Toxoplasma gondii TGGT1_249970 (Uncharacterized protein)

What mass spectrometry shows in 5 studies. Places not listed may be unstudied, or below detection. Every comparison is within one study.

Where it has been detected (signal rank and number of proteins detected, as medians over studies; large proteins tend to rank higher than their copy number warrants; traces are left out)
tachyzoites | rank 630 of 4400 (3 studies, 590 to 850)
cultured cells | rank 570 of 2600 (1 study)

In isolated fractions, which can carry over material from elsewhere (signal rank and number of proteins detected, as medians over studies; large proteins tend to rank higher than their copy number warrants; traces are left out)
tachyzoites, secreted proteins | rank 120 of 610 (1 study)